# TG 16:0_18:0_20:5

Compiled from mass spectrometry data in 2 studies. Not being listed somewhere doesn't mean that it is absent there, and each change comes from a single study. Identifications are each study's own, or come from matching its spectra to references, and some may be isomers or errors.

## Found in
* HCT116 spheroids (Homo sapiens)  1 study
* HT-29 spheroids (Homo sapiens)  1 study
* U2OS cells (Homo sapiens)  1 study

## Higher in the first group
* dimerizer (8 h) vs untreated, in human U2OS osteosarcoma cells expressing Dmr-PERK: 2.1× (n=3)
* dimerizer (24 h) vs untreated, in human U2OS osteosarcoma cells expressing Dmr-PERK: 4.1× (n=3)